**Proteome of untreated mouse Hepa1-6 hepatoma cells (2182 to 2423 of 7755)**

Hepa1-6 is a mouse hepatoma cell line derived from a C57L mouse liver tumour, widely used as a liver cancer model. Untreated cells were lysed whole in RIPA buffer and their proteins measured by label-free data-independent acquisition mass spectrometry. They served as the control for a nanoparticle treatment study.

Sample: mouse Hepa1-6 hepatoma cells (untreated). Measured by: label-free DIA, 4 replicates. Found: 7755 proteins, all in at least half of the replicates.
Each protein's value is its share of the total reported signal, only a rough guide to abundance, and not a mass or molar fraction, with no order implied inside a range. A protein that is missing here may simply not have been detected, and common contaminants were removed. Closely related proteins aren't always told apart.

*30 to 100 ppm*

* Aarsd1
* Abca5
* Abcc4
* Acat2
* Acbd3
* Acot13
* Adi1
* Agps
* Ahsa2
* Alg5
* Anxa11
* Ap1g1
* Ap1m1
* Ap2a1
* Apeh
* Apobr
* Arfgap3
* Arglu1
* Arid1b
* Arpin
* Ascc2
* Asph
* Atp5if1
* Bag1
* Bend3
* Brcc3
* Bud31
* Bysl
* Cast
* Ccdc124
* Ccdc47
* Cdc5l
* Cdk16
* Cherp
* Chmp1b2
* Chmp5
* Chordc1
* Chtop
* Ciao3
* Clptm1
* Cobll1
* Coro2b
* Cox15
* Cpox
* Cr1l
* Creg1
* Ctsb
* Dcbld2
* Ddr2
* Ddx20
* Dffa
* Dhrs4
* Dip2b
* Dnajb11
* Dnm2
* Dohh
* Dsp
* Dusp11
* Dynll1
* Ecm1
* Eif2b5
* Elovl5
* Elp1
* Enoph1
* Erap1
* Ercc2
* Ercc5
* Ergic2
* Exoc1
* Exosc2
* Exosc5
* Fam210a
* Fam50a
* Fam98b
* Fkbp9
* Gatd3
* Get4
* Git2
* Gltp
* Glul
* Gmds
* Gns
* Golga2
* Gtf2f1
* Gtf2f2
* Gtf2i
* Hagh
* Hars2
* Haus8
* Hibch
* Hsbp1
* Hspa14
* Htra2
* Ints10
* Ints6
* Iqgap2
* Itga2
* Itga6
* Itpr3
* Jmjd6
* Kct2
* Kctd5
* Khnyn
* Kif15
* Kif21a
* Krt7
* Ktn1
* Letm1
* Lima1
* Lin7c
* Lrch4
* Lrrc14
* Lsg1
* Lsm1
* Lsm6
* Lsm7
* Ltn1
* Magt1
* Mak16
* Marcks
* Mccc2
* Mcfd2
* Mcl1
* Mon2
* Mphosph10
* Mrpl13
* Mrpl23
* Mrpl44
* Mrpl53
* Mrps17
* Mrps34
* Mrps35
* Mrps7
* Mrrf
* Msto1
* Mtmr3
* Myo6
* Naa50
* Ncbp2
* Nelfa
* Nfu1
* Nherf2
* Nrip1
* Nubpl
* Nup37
* Ogfod1
* Otud6b
* Pam16
* Pawr
* Pcsk9
* Pdcd10
* Pdhx
* Phax
* Pik3ap1
* Pitpnb
* Pls1
* Plxna1
* Pnn
* Pnpla6
* Polr2e
* Prpf31
* Psmb8
* Ptpn23
* Ptpn9
* Rab9a
* Racgap1
* Rap1a
* Rbm14
* Rbm15b
* Rbm28
* Rbm4b
* Rcl1
* Rer1
* Rfc2
* Rhog
* Riox1
* Rpl7l1
* Rrp7a
* Rsl24d1
* Rsu1
* Rxra
* Sacm1l
* Sap18
* Scp2
* Scpep1
* Sdhc
* Sfr1
* Sfxn3
* Sigmar1
* Sipa1l3
* Skic2
* Slc12a4
* Slc1a5
* Slc20a2
* Slc26a2
* Slc30a6
* Slc4a4
* Slf2
* Slk
* Smarcc1
* Smg8
* Smtn
* Smyd5
* Snx6
* Snx9
* Socs6
* Son
* Sos1
* Specc1
* Sqor
* Srp68
* Stk38
* Ston1
* Strbp
* Tbc1d15
* Tead3
* Tent4b
* Tgs1
* Thbs1
* Them6
* Timm10
* Timm17b
* Tmbim6
* Tmed2
* Tnpo3
* Tor1b
* Tor3a
* Trip10
* Tsc22d1
* Tubgcp2
* Tuft1
* Uri1
* Usp39
* Usp4
* Vamp7
* Vps11
* Vps4a
* Vps54
* Vps8
* Wdr77
* Wrnip1
* Yars1